# Proteins of the adult female European earwig (Forficula auricularia) head [1-177 of 709]

Heads of female European earwigs collected from an organic orchard were analysed by label-free mass spectrometry. The females had been kept under simulated winter conditions and exposed either to dried residues of the pyrethroid insecticide deltamethrin, which keeps insect voltage-gated sodium channels open, or to a solvent control. Samples from both treatments and from before and after the maternal care period are pooled here. The whole head was used, so it includes the brain together with the mandibular muscles and cuticle-associated tissue.

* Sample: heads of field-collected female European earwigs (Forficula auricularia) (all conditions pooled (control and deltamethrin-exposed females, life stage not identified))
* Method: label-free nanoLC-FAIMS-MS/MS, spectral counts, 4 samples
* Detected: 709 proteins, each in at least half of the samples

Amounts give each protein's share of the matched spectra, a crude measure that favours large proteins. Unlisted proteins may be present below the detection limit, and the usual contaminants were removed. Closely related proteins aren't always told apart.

* Myosin heavy chain, muscle (KUF71_023984) from Frankliniella fusca; 8%, found in 3 of 4
* Myosin heavy chain, muscle isoform X7 (LOC107268743) from Cephus cinctus; 3.1%, found in 3 of 4
* Myosin tail domain-containing protein (Cfor_07873) from Coptotermes formosanus; 2.4%
* Actin (ACAOBT_LOCUS1033) from Acanthoscelides obtectus; 1.9%, found in 3 of 4
* Myosin heavy chain, muscle (A0A8D8TK88) from Cacopsylla melanoneura; 1.9%
* glutamate dehydrogenase (GLDHm) from Blattella germanica; 1.5%
* Titin (Cfor_08443) from Coptotermes formosanus; 1.4%
* Alpha-actinin, sarcomeric (TPSB3V08_LOCUS37) from Timema poppense; 1.4%, found in 3 of 4
* Myosin heavy chain (TSIB3V08_LOCUS641) from Timema shepardi; 1.2%, found in 3 of 4
* Histone H4 (LOC105273229) from Fopius arisanus; 1.2%
* Troponin T, skeletal muscle isoform X1 (LOC107273716) from Cephus cinctus; 1.1%, found in 3 of 4
* ATP synthase subunit alpha (A0A8D8CEQ3) from Culex pipiens; 1.1%
* Myosin tail domain-containing protein (AWZ03_015254) from Drosophila navojoa; 1%
* Myosin tail domain-containing protein (TPSB3V08_LOCUS1286) from Timema poppense; 1%, found in 3 of 4
* Myosin Heavy Chain (Mhc) from Blattella germanica; 0.92%
* Spectrin beta chain (B7P43_G02360) from Cryptotermes secundus; 0.9%
* Myosin heavy chain, muscle (OBRU01_04201) from Operophtera brumata; 0.9%, found in 3 of 4
* Sodium/potassium-transporting ATPase subunit alpha isoform X1 (LOC107262933) from Cephus cinctus; 0.86%, found in 2 of 4
* Myosin tail domain-containing protein (LSTR_LSTR003364) from Laodelphax striatellus; 0.85%
* Tubulin beta chain (OBRU01_07271) from Operophtera brumata; 0.82%, found in 2 of 4
* arginine kinase (A0A0V0G573) from Triatoma dimidiata; 0.79%
* Heat shock 70 kDa protein cognate 4 (B7P43_G00719) from Cryptotermes secundus; 0.78%, found in 3 of 4
* Ubiquitin-like domain-containing protein (g.9410) from Pectinophora gossypiella; 0.76%, found in 3 of 4
* ATP synthase subunit beta (J437_LFUL016356) from Ladona fulva; 0.75%, found in 2 of 4
* ATP synthase subunit beta (A0A161MK87) from Triatoma infestans; 0.72%, found in 2 of 4
* Myosin heavy chain (myo-sex) from Aedes aegypti; 0.65%, found in 2 of 4
* Twitchin (Cfor_08423) from Coptotermes formosanus; 0.64%
* Actin (T1HVE5) from Rhodnius prolixus; 0.59%
* Tropomyosin (TPSB3V08_LOCUS4584) from Timema poppense; 0.58%, found in 3 of 4
* Tropomyosin isoform 2 (Tm) from Teleogryllus emma; 0.58%, found in 3 of 4
* Elongation factor 1-alpha (EF1) from Forficula auricularia; 0.57%
* Actin (A0A6G5XGE6) from Locusta migratoria; 0.56%
* Spectrin alpha chain (L798_08709) from Zootermopsis nevadensis; 0.56%, found in 2 of 4
* Putative actin-related protein (A0A023EPW2) from Aedes albopictus; 0.52%, found in 3 of 4
* Actin-5C (LOC26534122) from Drosophila pseudoobscura; 0.47%
* Putative Per a allergen (A0A2P0XJ04) from Periplaneta americana; 0.47%
* Twitchin (KUF71_024894) from Frankliniella fusca; 0.46%, found in 3 of 4
* Actin, muscle (ACT) from Sipha flava; 0.44%
* Twitchin (TCEB3V08_LOCUS1153) from Timema cristinae; 0.43%
* Putative actin muscle (A0A1Q3G4U1) from Culex tarsalis; 0.43%
* Actin (A0A089NGW1) from Chilo partellus; 0.42%
* 14-3-3 protein zeta (L798_10718) from Zootermopsis nevadensis; 0.42%, found in 3 of 4
* Tropomyosin isoform x10 (A0A170Y0V3) from Triatoma infestans; 0.41%, found in 2 of 4
* Aconitate hydratase, mitochondrial (TBRA_LOCUS7370) from Trichogramma brassicae; 0.39%
* ADP/ATP translocase (TCMB3V08_LOCUS10674) from Timema californicum; 0.39%, found in 2 of 4
* Actin-42A-like (LOC108043030) from Drosophila rhopaloa; 0.37%
* Troponin I isoform X9 (LOC112053847) from Bicyclus anynana; 0.37%
* Beta actin (B0LF74) from Xestia c-nigrum; 0.37%
* Ankyrin-3 (B7P43_G05342) from Cryptotermes secundus; 0.36%
* Myosin heavy chain isoform J (Mhc) from Locusta migratoria; 0.34%
* Alpha-actinin, sarcomeric (g.14280) from Graphocephala atropunctata; 0.33%
* NADH dehydrogenase [ubiquinone] flavoprotein 1, mitochondrial (LOC113211014) from Frankliniella occidentalis; 0.33%
* Actin (CHIRRI_LOCUS11060) from Chironomus riparius; 0.32%, found in 2 of 4
* 2-oxoglutarate dehydrogenase, mitochondrial (HICCMSTLAB_LOCUS13195) from Cotesia congregata; 0.31%, found in 3 of 4
* Twitchin (PPYR_05312) from Photinus pyralis; 0.3%
* Putative adaptor protein enigma (A0A0P4VWS2) from Rhodnius neglectus; 0.29%, found in 3 of 4
* Calcium-transporting ATPase (A0A7G3ANA1) from Lutzomyia longipalpis; 0.29%
* dynamin GTPase (L798_07816) from Zootermopsis nevadensis; 0.29%, found in 3 of 4
* Beta-actin (A0A024BTF4) from Propylea japonica; 0.29%
* Twitchin-like Protein (AUGUSTUS-3.0.2_04721) from Tribolium castaneum; 0.28%
* Cytochrome c oxidase subunit 2 (Q9T7U6) from Forficula auricularia; 0.28%
* 2-oxoglutarate dehydrogenase, mitochondrial (LOC107223672) from Neodiprion lecontei; 0.27%, found in 3 of 4
* Tropomyosin-2 (TPM2_2) from Lygus hesperus; 0.27%, found in 2 of 4
* Heat shock 70 kDa protein cognate 5 (YQE_11622) from Dendroctonus ponderosae; 0.27%
* Myosin regulatory light chain 2 (MLR) from Cryptotermes secundus; 0.26%, found in 3 of 4
* (apollo) hypothetical protein (PAPOLLO_LOCUS25738) from Parnassius apollo; 0.26%, found in 2 of 4
* Very long-chain specific acyl-CoA dehydrogenase, mitochondrial (GE061_010522) from Apolygus lucorum; 0.26%
* Beta actin (J7EJ70) from Melitaea cinxia; 0.26%
* Actin (C4TJD9) from Nipponoluciola cruciata; 0.25%
* 60A calcium-transporting ATPase (CaP60A) from Eurypogon sp. INB202; 0.25%, found in 3 of 4
* Succinate--CoA ligase (A0A182YBD5) from Anopheles stephensi; 0.25%
* Myosin tail domain-containing protein (g.10450) from Graphocephala atropunctata; 0.24%
* Heat shock protein 83 (L9F63_003265) from Diploptera punctata; 0.24%, found in 2 of 4
* Twitchin (ACAOBT_LOCUS8228) from Acanthoscelides obtectus; 0.24%
* Myosin-9, putative (8238076) from Pediculus humanus; 0.23%
* Prohibitin-2 isoform X1 (LOC106745748) from Dinoponera quadriceps; 0.23%, found in 3 of 4
* Heat shock protein 83 (Cfor_04405) from Coptotermes formosanus; 0.23%, found in 2 of 4
* Glyceraldehyde-3-phosphate dehydrogenase (GAPDH) from Forficula auricularia; 0.23%
* Multifunctional fusion protein (aldh4a1_0) from Lygus hesperus; 0.23%
* Putative Per a 6 isoallergen (A0A2P0XIY8) from Periplaneta americana; 0.22%
* Myosin light chain alkali (U5EUZ0) from Corethrella appendiculata; 0.22%
* Myosin motor domain-containing protein (Cfor_00302) from Coptotermes formosanus; 0.22%
* Succinate--CoA ligase (Cfor_08562) from Coptotermes formosanus; 0.22%
* Myosin light chain alkali (G8XWV3) from Periplaneta americana; 0.21%
* Actin (A0A1Y1NMF9) from Photinus pyralis; 0.21%
* Succinate dehydrogenase [ubiquinone] flavoprotein subunit, mitochondrial (L9F63_013044) from Diploptera punctata; 0.21%, found in 2 of 4
* Citrate synthase (L9F63_024526) from Diploptera punctata; 0.21%
* Medium-chain specific acyl-CoA dehydrogenase, mitochondrial (FF38_06098) from Lucilia cuprina; 0.21%
* Elongation factor-2 (Q6JUA8) from Forficula auricularia; 0.21%
* NADH-ubiquinone oxidoreductase 75 kDa subunit, mitochondrial (A0A1B0GP68) from Phlebotomus papatasi; 0.21%, found in 3 of 4
* Elongation factor 1-alpha (WN51_13366) from Melipona quadrifasciata; 0.21%
* Tubulin alpha chain (L9F63_000730) from Diploptera punctata; 0.2%
* Titin (ALC56_00349) from Trachymyrmex septentrionalis; 0.2%
* Thioredoxin domain-containing protein (TTEB3V08_LOCUS3060) from Timema tahoe; 0.2%
* Putative beta-actin (F2WS28) from Kaburagia rhusicola; 0.2%
* Ras-related protein Rab 1A (A0A8E5JSY1) from Schistocerca gregaria; 0.2%
* Myosin tail domain-containing protein (PV328_002332) from Microctonus aethiopoides; 0.2%
* Mitochondrial processing peptidase beta subunit (A0A481SYE7) from Brunneria borealis; 0.2%
* Malate dehydrogenase, mitochondrial (CSON013256) from Culicoides sonorensis; 0.2%
* Spectrin alpha chain (PV328_005943) from Microctonus aethiopoides; 0.19%, found in 2 of 4
* peptidylprolyl isomerase (FK506-bp2_0) from Lygus hesperus; 0.19%
* Large ribosomal subunit protein eL30 (Cfor_06105) from Coptotermes formosanus; 0.19%
* Flotillin-1 (B7P43_G17008) from Cryptotermes secundus; 0.19%, found in 2 of 4
* Tubulin alpha chain (B7P43_G04250) from Cryptotermes secundus; 0.19%, found in 2 of 4
* Kinesin motor domain-containing protein (TPSB3V08_LOCUS824) from Timema poppense; 0.19%
* Myosin heavy chain, non-muscle isoform X2 (LOC115881775) from Sitophilus oryzae; 0.19%
* Talin-1 (TCEB3V08_LOCUS5510) from Timema cristinae; 0.18%, found in 3 of 4
* Citrate synthase (A0A0P4VSB3) from Rhodnius neglectus; 0.18%, found in 3 of 4
* Myosin regulatory light chain (APICC_04697) from Apis cerana; 0.18%
* Sodium/potassium-transporting ATPase subunit alpha (A0A5C0C973) from Oncopeltus fasciatus; 0.18%
* Clathrin heavy chain (A0A069DYF4) from Panstrongylus megistus; 0.18%, found in 3 of 4
* Muscle M-line assembly protein unc-89 (L798_04329) from Zootermopsis nevadensis; 0.18%, found in 3 of 4
* Proline dehydrogenase (LOC115627025) from Drosophila lebanonensis; 0.18%, found in 3 of 4
* TnT (TpnT) from Locusta migratoria; 0.17%
* Actin, cytoplasmic (g.16936) from Homalodisca liturata; 0.17%, found in 3 of 4
* Malate dehydrogenase (g.32862) from Clastoptera arizonana; 0.17%
* Ig-like domain-containing protein (B7P43_G03475) from Cryptotermes secundus; 0.17%
* vesicle-fusing ATPase (g.7674) from Clastoptera arizonana; 0.17%, found in 2 of 4
* Cyclic nucleotide-binding domain-containing protein (TSIB3V08_LOCUS6553) from Timema shepardi; 0.17%
* P-type Ca(2+) transporter (BDFB_006820) from Asbolus verrucosus; 0.17%, found in 2 of 4
* Twitchin (g.39623) from Clastoptera arizonana; 0.17%
* Myosin heavy chain, muscle (PSYICH_LOCUS1747) from Psylliodes chrysocephalus; 0.16%
* Na(+)/K(+)-exchanging ATPase (ATPase) from Micromus linearis; 0.16%
* Small ribosomal subunit protein uS13 (LSINAPIS_LOCUS7251) from Leptidea sinapis; 0.16%
* Heat shock protein 68-like (LOC106117831) from Papilio xuthus; 0.16%, found in 3 of 4
* Protein lethal(2)essential for life (L798_00729) from Zootermopsis nevadensis; 0.16%
* Pyruvate kinase (ACAOBT_LOCUS7466) from Acanthoscelides obtectus; 0.16%
* Aconitate hydratase, mitochondrial (ACON) from Bactrocera dorsalis; 0.16%
* N-myc downstream regulated (TTEB3V08_LOCUS866) from Timema tahoe; 0.16%, found in 3 of 4
* V-type proton ATPase subunit E (L798_09783) from Zootermopsis nevadensis; 0.15%
* 40S ribosomal protein S16 (TSIB3V08_LOCUS8065) from Timema shepardi; 0.15%
* Calponin-homology (CH) domain-containing protein (TMSB3V08_LOCUS5948) from Timema monikensis; 0.15%, found in 3 of 4
* Peptidyl-prolyl cis-trans isomerase (A0A8I6TDD6) from Cimex lectularius; 0.15%
* Arginine kinase (LOC107264253) from Cephus cinctus; 0.15%
* Calcium-transporting ATPase (WH47_11429) from Habropoda laboriosa; 0.15%
* Succinate dehydrogenase [ubiquinone] flavoprotein subunit, mitochondrial (g.41219) from Homalodisca liturata; 0.15%, found in 2 of 4
* Putative myosin class i heavy chain (A0A6M2DLP3) from Xenopsylla cheopis; 0.15%, found in 2 of 4
* Alpha-actinin, sarcomeric (KPH14_005996) from Odynerus spinipes; 0.15%, found in 2 of 4
* Myosin heavy chain, muscle isoform X11 (LOC117237014) from Bombus vosnesenskii; 0.14%, found in 3 of 4
* arginine kinase (A0A1B1VVU3) from Endomychus biguttatus; 0.14%
* ADF-H domain-containing protein (PMACD_LOCUS15079) from Pieris macdunnoughi; 0.14%
* Heat shock 70 kDa protein cognate 4-like protein (RF55_2223) from Lasius niger; 0.14%
* ELAV-like protein 4 (L798_07183) from Zootermopsis nevadensis; 0.14%, found in 3 of 4
* Twitchin (HERILL_LOCUS16416) from Hermetia illucens; 0.14%
* SFRICE_003013 (SFRICE_003013) from Spodoptera frugiperda; 0.14%
* Alpha-galactosidase (EAI_08411) from Harpegnathos saltator; 0.14%
* Troponin I isoform X4 (LOC108624427) from Ceratina calcarata; 0.14%, found in 3 of 4
* Cytochrome c domain-containing protein (J437_LFUL007046) from Ladona fulva; 0.13%, found in 3 of 4
* Vacuolar proton pump subunit B (TGEB3V08_LOCUS1039) from Timema genevievae; 0.13%, found in 2 of 4
* Sodium/potassium-transporting ATPase subunit alpha (NaK) from Trachelus troglodyta; 0.13%, found in 2 of 4
* Spectrin beta chain (LOC117643754) from Thrips palmi; 0.13%
* Putative mitochondrial-processing peptidase subunit beta (A0A2M4A748) from Anopheles triannulatus; 0.13%
* arginine kinase (ArgK) from Laena dilutella; 0.13%
* V-type proton ATPase subunit C (A0A6M2DTF4) from Xenopsylla cheopis; 0.13%
* Electron transfer flavoprotein alpha/beta-subunit N-terminal domain-containing protein (FF38_00751) from Lucilia cuprina; 0.13%
* Titin-like isoform X1 (LOC117204252) from Bombus bifarius; 0.13%, found in 3 of 4
* Putative alpha-spectrin protein (A9XXN3) from Forficula auricularia; 0.13%, found in 3 of 4
* Titin (L9F63_013534) from Diploptera punctata; 0.13%
* Adenosylhomocysteinase (GEV33_005694) from Tenebrio molitor; 0.13%
* AAA+ ATPase domain-containing protein (A0A182FSK9) from Anopheles albimanus; 0.13%, found in 3 of 4
* Isopropylmalate dehydrogenase-like domain-containing protein (ILUMI_24303) from Ignelater luminosus; 0.13%, found in 3 of 4
* Putative integrin-linked protein kinase (A9XXT5) from Forficula auricularia; 0.13%
* Putative clathrin heavy chain (A9XZL8) from Forficula auricularia; 0.13%
* Ankyrin-3 (B7P43_G05534) from Cryptotermes secundus; 0.13%, found in 3 of 4
* Hipothetical protein (A0A023ES43) from Aedes albopictus; 0.13%, found in 3 of 4
* Ubiquitin-like domain-containing protein (DIABBA_LOCUS108) from Diabrotica balteata; 0.12%, found in 3 of 4
* Myosin heavy chain, muscle isoform X4 (LOC106115455) from Papilio xuthus; 0.12%, found in 2 of 4
* Paramyosin, long form (L798_00969) from Zootermopsis nevadensis; 0.12%, found in 3 of 4
* 60S ribosomal protein L4 (L798_06436) from Zootermopsis nevadensis; 0.12%, found in 3 of 4
* Voltage-dependent anion-selective channel (porin) from Contacyphon laevipennis; 0.12%
* ATPase V1 complex subunit H C-terminal domain-containing protein (TDIB3V08_LOCUS5257) from Timema douglasi; 0.12%, found in 3 of 4
* Actin, cytoplasmic A3a-like (LOC108084561) from Drosophila kikkawai; 0.12%
* Protein kinase domain-containing protein (CALMAC_LOCUS5375) from Callosobruchus maculatus; 0.12%, found in 2 of 4
* Titin (EAI_17088) from Harpegnathos saltator; 0.12%, found in 2 of 4
* Peptidyl-prolyl cis-trans isomerase (R4WCQ5) from Riptortus pedestris; 0.12%
* Myosin heavy muscle (RF55_13372) from Lasius niger; 0.12%
* Synaptotagmin 1 isoform x1 (RF55_1934) from Lasius niger; 0.12%, found in 2 of 4

Muscle proteins dominate the top of the list, including myosin heavy chain, actin, troponin T, tropomyosin, sarcomeric alpha-actinin and the giant sarcomere proteins titin and twitchin, reflecting the large mandibular muscles that fill the insect head. Nervous tissue shows up through the sodium/potassium ATPase alpha subunit, spectrin, ankyrin and 14-3-3 protein, alongside energy-metabolism enzymes such as arginine kinase, ATP synthase and glutamate dehydrogenase. Spectra were searched against a database of proteins from all insects, so many proteins were matched to homologues from other insects, most often termites and cockroaches, and many names are those of the homologues.